ATP-dependent RNA helicase fal-1 (fal-1), Neurospora crassa [Q9P735]

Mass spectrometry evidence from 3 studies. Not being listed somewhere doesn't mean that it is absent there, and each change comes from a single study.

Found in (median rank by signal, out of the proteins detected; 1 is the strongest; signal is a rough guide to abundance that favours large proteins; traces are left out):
- conidia: rank 680 of 3600 (1 study)
- cultured cells: rank 890 of 3200 (2 studies, 770 to 1000)
- mycelium: rank 1000 of 3600 (1 study)